**Proteins captured by the OB-b3 photoaffinity probe versus parent-compound background in human SJSA-1 osteosarcoma cells (rows 1–185 of 370)**

SJSA-1 is a human osteosarcoma cell line with amplified MDM2, the E3 ligase that binds and degrades the tumour suppressor p53. Cells were treated with OB-b3, an N-substituted oligobenzamide α-helix mimetic designed to block the p53–MDM2 interaction and fitted with a diazirine photo-crosslinker and an alkyne handle. They were then UV-irradiated, lysed, clicked to biotin, and labelled proteins were enriched on NeutrAvidin resin. The comparison is against cells given the parent compound OB-b, which has no handle, so its pull-down shows proteins that stick to the resin without probe labelling.

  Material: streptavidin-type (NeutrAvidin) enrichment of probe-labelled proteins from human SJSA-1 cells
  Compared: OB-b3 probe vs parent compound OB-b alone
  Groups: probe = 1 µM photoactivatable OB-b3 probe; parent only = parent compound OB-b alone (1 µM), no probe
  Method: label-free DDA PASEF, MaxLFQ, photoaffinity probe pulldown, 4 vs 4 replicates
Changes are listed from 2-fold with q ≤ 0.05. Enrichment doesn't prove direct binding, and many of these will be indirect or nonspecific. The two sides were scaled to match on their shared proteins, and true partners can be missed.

Of 1005 proteins tested, 370 were enriched.

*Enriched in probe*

| Gene name | Accession | Description | Fold change |
| --- | --- | --- | --- |
| CKAP4 | Q07065 | Cytoskeleton-associated protein 4 | 15x |
| HMOX2 | P30519 | Heme oxygenase 2 | 14x |
| VDAC2 | P45880 | Non-selective voltage-gated ion channel VDAC2 | 12x |
| BCAP31 | P51572 | B-cell receptor-associated protein 31 | 12x |
| TMPO | P42167 | Lamina-associated polypeptide 2, isoforms beta/gamma | 7.1x |
| CPT1A | P50416 | Carnitine O-palmitoyltransferase 1, liver isoform | 6.5x |
| SEC62 | Q99442 | Translocation protein SEC62 | 6.2x |
| PRAF2 | O60831 | PRA1 family protein 2 | 6x |
| ATP2A2 | P16615 | Sarcoplasmic/endoplasmic reticulum calcium ATPase 2 | 5.4x |
| P4HB | P07237 | Protein disulfide-isomerase | 5.2x |
| EMD | P50402 | Emerin | 5.2x |
| CANX | P27824 | Calnexin | 4.7x |
| SLC25A11 | Q02978 | Mitochondrial 2-oxoglutarate/malate carrier protein | 4.6x |
| SUN1 | O94901 | SUN domain-containing protein 1 | 4.5x |
| HSD17B4 | P51659 | Peroxisomal multifunctional enzyme type 2 | 4.4x |
| GALNT2 | Q10471 | Polypeptide N-acetylgalactosaminyltransferase 2 | 4.3x |
| B4GALNT1 | Q00973 | Beta-1,4 N-acetylgalactosaminyltransferase 1 | 4x |
| ASPH | Q12797 | Aspartyl/asparaginyl beta-hydroxylase | 3.8x |
| LTA4H | P09960 | Leukotriene A-4 hydrolase | 3.8x |
| MBOAT7 | Q96N66 | Membrane-bound acylglycerophosphatidylinositol O-acyltransferase MBOAT7 | 3.5x |
| VDAC1 | P21796 | Non-selective voltage-gated ion channel VDAC1 | 3.5x |
| TMX1 | Q9H3N1 | Thioredoxin-related transmembrane protein 1 | 3.5x |
| TMED10 | P49755 | Transmembrane emp24 domain-containing protein 10 | 3.5x |
| BSG | P35613 | Basigin | 3.3x |
| ITGB1 | P05556 | Integrin beta-1 | 2.8x |
| PSMB7 | Q99436 | Proteasome subunit beta type-7 | 2.7x |
| SEPTIN8 | Q92599 | Septin-8 | 2.7x |
| SURF4 | O15260 | Surfeit locus protein 4 | 2.6x |
| KTN1 | Q86UP2 | Kinectin | 2.6x |
| SAR1A | Q9NR31 | Small COPII coat GTPase SAR1A | 2.5x |
| BCAM | P50895 | Basal cell adhesion molecule | 2.4x |
| P3H1 | Q32P28 | Prolyl 3-hydroxylase 1 | 2.3x |
| CDK4 | P11802 | Cyclin-dependent kinase 4 | 2.3x |
| SEC22B | O75396 | Vesicle-trafficking protein SEC22b | 2.2x |
| DDX39B | Q13838 | Spliceosome RNA helicase DDX39B | 2.2x |
| CYB5R3 | P00387 | NADH-cytochrome b5 reductase 3 | 2.2x |
| TMEM109 | Q9BVC6 | Voltage-gated monoatomic cation channel TMEM109 | 2.2x |
| SLC25A6 | P12236 | ADP/ATP translocase 3 | 2.1x |
| DDOST | P39656 | Dolichyl-diphosphooligosaccharide--protein glycosyltransferase 48 kDa subunit | 2.1x |
| SLC25A3 | Q00325 | Solute carrier family 25 member 3 | 2.1x |
| RAB35 | Q15286 | Ras-related protein Rab-35 | 2.1x |
| SEC61A1 | P61619 | Protein transport protein Sec61 subunit alpha isoform 1 | 2x |
| SEC61B | P60468 | Protein transport protein Sec61 subunit beta | 2x |
| SEPTIN11 | Q9NVA2 | Septin-11 | 2x |

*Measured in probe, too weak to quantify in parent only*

| Symbol | Accession | Name | Replicates detected |
| --- | --- | --- | --- |
| PGRMC2 | O15173 | Membrane-associated progesterone receptor component 2 | 4/4 |
| POR | P16435 | NADPH--cytochrome P450 reductase | 4/4 |
| DERL1 | Q9BUN8 | Derlin-1 | 4/4 |
| SEL1L | Q9UBV2 | Protein sel-1 homolog 1 | 4/4 |
| EMC1 | Q8N766 | ER membrane protein complex subunit 1 | 4/4 |
| TP53I11 | O14683 | Tumor protein p53-inducible protein 11 | 4/4 |
| NUCB2 | P80303 | Nucleobindin-2 | 4/4 |
| TOMM22 | Q9NS69 | Mitochondrial import receptor subunit TOM22 homolog | 4/4 |
| RTN3 | O95197 | Reticulon-3 | 4/4 |
| TMEM245 | Q9H330 | Transmembrane protein 245 | 4/4 |
| PCYOX1 | Q9UHG3 | Prenylcysteine oxidase 1 | 4/4 |
| MTDH | Q86UE4 | Protein LYRIC | 4/4 |
| CYB5B | O43169 | Cytochrome b5 type B | 4/4 |
| SSR1 | P43307 | Translocon-associated protein subunit alpha | 4/4 |
| GHITM | Q9H3K2 | Growth hormone-inducible transmembrane protein | 4/4 |
| ZMPSTE24 | O75844 | CAAX prenyl protease 1 homolog | 4/4 |
| LRRC59 | Q96AG4 | Leucine-rich repeat-containing protein 59 | 4/4 |
| PGD | P52209 | 6-phosphogluconate dehydrogenase, decarboxylating | 4/4 |
| PCYOX1L | Q8NBM8 | Prenylcysteine oxidase 1-like | 4/4 |
| ADPGK | Q9BRR6 | ADP-dependent glucokinase | 4/4 |
| ESYT2 | A0A499FIX8 | Extended synaptotagmin-2 | 4/4 |
| VMP1 | Q96GC9 | Vacuole membrane protein 1 | 4/4 |
| NIN | Q8N4C6 | Ninein | 4/4 |
| NDC1 | Q9BTX1 | Nucleoporin NDC1 | 4/4 |
| APOL2 | Q9BQE5 | Apolipoprotein L2 | 4/4 |
| TBL2 | Q9Y4P3 | Transducin beta-like protein 2 | 4/4 |
| APMAP | Q9HDC9 | Adipocyte plasma membrane-associated protein | 4/4 |
| STK24 | Q9Y6E0 | Serine/threonine-protein kinase 24 | 4/4 |
| SGPL1 | O95470 | Sphingosine-1-phosphate lyase 1 | 4/4 |
| ABHD12 | Q8N2K0 | Lysophosphatidylserine lipase ABHD12 | 4/4 |
| FDFT1 | P37268 | Squalene synthase | 4/4 |
| SRPRB | Q9Y5M8 | Signal recognition particle receptor subunit beta | 4/4 |
| HACD3 | Q9P035 | Very-long-chain (3R)-3-hydroxyacyl-CoA dehydratase 3 | 4/4 |
| DPY19L1 | A0A1B0GW05 | Probable C-mannosyltransferase DPY19L1 | 4/4 |
| ILF2 | Q12905 | Interleukin enhancer-binding factor 2 | 4/4 |
| MTCH2 | Q9Y6C9 | Mitochondrial carrier homolog 2 | 4/4 |
| DDRGK1 | Q96HY6 | DDRGK domain-containing protein 1 | 4/4 |
| TRIM25 | Q14258 | E3 ubiquitin/ISG15 ligase TRIM25 | 4/4 |
| ALDH3A2 | P51648 | Aldehyde dehydrogenase family 3 member A2 | 4/4 |
| BCAP29 | Q9UHQ4 | B-cell receptor-associated protein 29 | 4/4 |
| MAGT1 | Q9H0U3 | Dolichyl-diphosphooligosaccharide--protein glycosyltransferase subunit MAGT1 | 4/4 |
| STT3A | P46977 | Dolichyl-diphosphooligosaccharide--protein glycosyltransferase subunit STT3A | 4/4 |
| SUN2 | Q9UH99 | SUN domain-containing protein 2 | 4/4 |
| TAP1 | Q03518 | Antigen peptide transporter 1 | 4/4 |
| DHRS7 | Q9Y394 | Dehydrogenase/reductase SDR family member 7 | 4/4 |
| YIF1A | O95070 | Protein YIF1A | 4/4 |
| GPX8 | Q8TED1 | Probable glutathione peroxidase 8 | 4/4 |
| GET3 | O43681 | ATPase GET3 | 4/4 |
| UBAC2 | Q8NBM4 | Ubiquitin-associated domain-containing protein 2 | 4/4 |
| DNAJC1 | Q96KC8 | DnaJ homolog subfamily C member 1 | 4/4 |
| RUSF1 | Q96GQ5 | RUS family member 1 | 4/4 |
| OAT | P04181 | Ornithine aminotransferase, mitochondrial | 4/4 |
| ANO10 | Q9NW15 | Anoctamin-10 | 4/4 |
| ECE1 | P42892 | Endothelin-converting enzyme 1 | 4/4 |
| LBR | Q14739 | Delta(14)-sterol reductase LBR | 4/4 |
| PTPN1 | P18031 | Tyrosine-protein phosphatase non-receptor type 1 | 4/4 |
| SACM1L | Q9NTJ5 | Phosphatidylinositol-3-phosphatase SAC1 | 4/4 |
| CYP27A1 | Q02318 | Sterol 26-hydroxylase, mitochondrial | 4/4 |
| NRM | Q8IXM6 | Nurim | 4/4 |
| MXRA7 | P84157 | Matrix-remodeling-associated protein 7 | 4/4 |
| ARL6IP6 | Q8N6S5 | ADP-ribosylation factor-like protein 6-interacting protein 6 | 4/4 |
| CCDC47 | Q96A33 | PAT complex subunit CCDC47 | 4/4 |
| RSL1D1 | O76021 | Ribosomal L1 domain-containing protein 1 | 4/4 |
| CCAR2 | Q8N163 | Cell cycle and apoptosis regulator protein 2 | 4/4 |
| SEC63 | Q9UGP8 | Translocation protein SEC63 homolog | 4/4 |
| TMEM43 | Q9BTV4 | Transmembrane protein 43 | 4/4 |
| TUSC3 | Q13454 | Dolichyl-diphosphooligosaccharide--protein glycosyltransferase subunit TUSC3 | 4/4 |
| LPCAT3 | Q6P1A2 | Lysophospholipid acyltransferase 5 | 4/4 |
| NUCB1 | Q02818 | Nucleobindin-1 | 4/4 |
| DPP3 | Q9NY33 | Dipeptidyl peptidase 3 | 4/4 |
| TUBA1C | Q9BQE3 | Tubulin alpha-1C chain | 4/4 |
| TRAM1 | Q15629 | Translocating chain-associated membrane protein 1 | 4/4 |
| ANKLE2 | Q86XL3 | Ankyrin repeat and LEM domain-containing protein 2 | 4/4 |
| GOLIM4 | O00461 | Golgi integral membrane protein 4 | 4/4 |
| SCCPDH | Q8NBX0 | Saccharopine dehydrogenase-like oxidoreductase | 4/4 |
| NCEH1 | Q6PIU2 | Neutral cholesterol ester hydrolase 1 | 4/4 |
| IKBIP | Q70UQ0 | Inhibitor of nuclear factor kappa-B kinase-interacting protein | 4/4 |
| DNAJC7 | Q99615 | DnaJ homolog subfamily C member 7 | 4/4 |
| RPN2 | P04844 | Dolichyl-diphosphooligosaccharide--protein glycosyltransferase subunit 2 | 4/4 |
| GDI1 | P31150 | Rab GDP dissociation inhibitor alpha | 4/4 |
| ELOVL5 | Q9NYP7 | Very long chain fatty acid elongase 5 | 4/4 |
| SLC41A3 | Q96GZ6 | Solute carrier family 41 member 3 | 4/4 |
| RAB1A | P62820 | Ras-related protein Rab-1A | 4/4 |
| EPHX1 | P07099 | Epoxide hydrolase 1 | 4/4 |
| GLG1 | Q92896 | Golgi apparatus protein 1 | 4/4 |
| RAB2A | P61019 | Ras-related protein Rab-2A | 4/4 |
| ERLIN2 | O94905 | Erlin-2 | 4/4 |
| ENDOD1 | O94919 | Endonuclease domain-containing 1 protein | 4/4 |
| CERS2 | Q96G23 | Ceramide synthase 2 | 4/4 |
| STING1 | Q86WV6 | Stimulator of interferon genes protein | 4/4 |
| ACOT13 | Q9NPJ3 | Acyl-coenzyme A thioesterase 13 | 4/4 |
| RER1 | O15258 | Protein RER1 | 4/4 |
| TMED1 | Q13445 | Transmembrane emp24 domain-containing protein 1 | 4/4 |
| TMEM214 | Q6NUQ4 | Transmembrane protein 214 | 4/4 |
| RFT1 | Q96AA3 | Man(5)GlcNAc(2)-PP-dolichol translocation protein RFT1 | 4/4 |
| MCM4 | P33991 | DNA replication licensing factor MCM4 | 4/4 |
| ITGB2 | A0A494C0X7 | Integrin beta | 4/4 |
| HADHA | P40939 | Trifunctional enzyme subunit alpha, mitochondrial | 4/4 |
| CNTNAP1 | P78357 | Contactin-associated protein 1 | 4/4 |
| ATP2C1 | P98194 | Calcium-transporting ATPase type 2C member 1 | 4/4 |
| TMEM230 | Q96A57 | Transmembrane protein 230 | 4/4 |
| ORMDL2 | Q53FV1 | ORM1-like protein 2 | 4/4 |
| UNC93B1 | Q9H1C4 | Protein unc-93 homolog B1 | 4/4 |
| HSDL1 | Q3SXM5 | Inactive hydroxysteroid dehydrogenase-like protein 1 | 4/4 |
| SPCS2 | Q15005 | Signal peptidase complex subunit 2 | 4/4 |
| CRELD1 | Q96HD1 | Protein disulfide isomerase CRELD1 | 4/4 |
| HNRNPUL2 | Q1KMD3 | Heterogeneous nuclear ribonucleoprotein U-like protein 2 | 4/4 |
| CLCC1 | Q96S66 | Chloride channel CLIC-like protein 1 | 4/4 |
| MLEC | Q14165 | Malectin | 4/4 |
| GNB2 | P62879 | Guanine nucleotide-binding protein G(I)/G(S)/G(T) subunit beta-2 | 4/4 |
| RAB34 | Q9BZG1 | Ras-related protein Rab-34 | 4/4 |
| TMEM259 | Q4ZIN3 | Membralin | 4/4 |
| ABCC1 | P33527 | Multidrug resistance-associated protein 1 | 4/4 |
| ERGIC1 | Q969X5 | Endoplasmic reticulum-Golgi intermediate compartment protein 1 | 4/4 |
| SLC67A1 | Q96BI1 | Solute carrier family 67 member A1 | 4/4 |
| ABCD3 | P28288 | ATP-binding cassette sub-family D member 3 | 4/4 |
| ACTL6A | O96019 | Actin-like protein 6A | 4/4 |
| PSMD13 | Q9UNM6 | 26S proteasome non-ATPase regulatory subunit 13 | 4/4 |
| GART | P22102 | Trifunctional purine biosynthetic protein adenosine-3 | 4/4 |
| RDH11 | Q8TC12 | Retinol dehydrogenase 11 | 4/4 |
| AGPAT5 | Q9NUQ2 | 1-acyl-sn-glycerol-3-phosphate acyltransferase epsilon | 4/4 |
| BRI3BP | Q8WY22 | BRI3-binding protein | 4/4 |
| SSR4 | P51571 | Translocon-associated protein subunit delta | 4/4 |
| CLPTM1 | O96005 | Putative lipid scramblase CLPTM1 | 4/4 |
| GPAA1 | O43292 | GPI-anchor transamidase component GPAA1 | 4/4 |
| NOMO1 | Q15155 | BOS complex subunit NOMO1 | 4/4 |
| TMEM33 | P57088 | Transmembrane protein 33 | 4/4 |
| VKORC1L1 | A0A3B3ISV4 | Vitamin-K-epoxide reductase (warfarin-sensitive) | 4/4 |
| CLPTM1L | Q96KA5 | Lipid scramblase CLPTM1L | 4/4 |
| PTGR2 | Q8N8N7 | Prostaglandin reductase 2 | 4/4 |
| IFI16 | Q16666 | Gamma-interferon-inducible protein 16 | 4/4 |
| TM9SF3 | Q9HD45 | Transmembrane 9 superfamily member 3 | 4/4 |
| ACOX1 | Q15067 | Peroxisomal acyl-coenzyme A oxidase 1 | 4/4 |
| MIA3 | Q5JRA6 | Transport and Golgi organization protein 1 homolog | 4/4 |
| SSR3 | Q9UNL2 | Translocon-associated protein subunit gamma | 4/4 |
| ALG1 | Q9BT22 | Chitobiosyldiphosphodolichol beta-mannosyltransferase | 4/4 |
| RBM4 | Q9BWF3 | RNA-binding protein 4 | 4/4 |
| BAG6 | P46379 | Large proline-rich protein BAG6 | 4/4 |
| ILVBL | A1L0T0 | 2-hydroxyacyl-CoA lyase 2 | 4/4 |
| TMEM165 | Q9HC07 | Putative divalent cation/proton antiporter TMEM165 | 4/4 |
| MOGS | Q13724 | Mannosyl-oligosaccharide glucosidase | 4/4 |

The most strongly enriched proteins are largely resident in the endoplasmic reticulum and nuclear envelope, such as CKAP4, BCAP31, SEC62, calnexin, emerin, SUN1 and TMPO, along with outer mitochondrial membrane VDAC channels. Membrane proteins like these are commonly labelled by diazirine photo-crosslinkers, so this comparison reflects overall probe labelling rather than specific binding partners of the helix mimetic.